**A0A287HSB4 SEC7 domain-containing protein, Hordeum vulgare**

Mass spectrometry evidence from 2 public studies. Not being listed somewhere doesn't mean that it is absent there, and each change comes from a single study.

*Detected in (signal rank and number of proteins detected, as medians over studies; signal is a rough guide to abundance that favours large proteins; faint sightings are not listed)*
- root: #780 of 1900 (1 study)
- root tip: #2300 of 3900 (1 study)

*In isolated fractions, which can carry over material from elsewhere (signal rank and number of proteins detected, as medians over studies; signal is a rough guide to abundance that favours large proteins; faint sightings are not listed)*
- root tip, chromosomes: #910 of 3400 (1 study)
- root tip, chromosome-depleted fraction: #1200 of 4200 (1 study)

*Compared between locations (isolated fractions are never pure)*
- shoot vs root, untreated, in Hordeum vulgare: 2.3-fold lower (n=3)